CDKAL1 (CDK5 regulatory subunit-associated protein 1-like 1) in Gallus gallus

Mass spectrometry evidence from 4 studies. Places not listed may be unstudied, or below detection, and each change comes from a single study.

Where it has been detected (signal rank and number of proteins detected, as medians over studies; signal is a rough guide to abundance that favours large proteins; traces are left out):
- DT40 cells | rank 2400 of 5100 (2 studies, 1900 to 3000)
- chondrogenic micromass culture | rank 2800 of 5900 (1 study)

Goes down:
- day 15 vs day 1 of chondrogenic culture, in chondrogenic micromass cultures from chicken embryonic limb bud chondroprogenitor cells: 6-fold (n=3)

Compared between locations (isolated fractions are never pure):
- migrasomes (trypsin) vs cell body, in Gallus gallus embryo cells: 1.4-fold lower (n=2)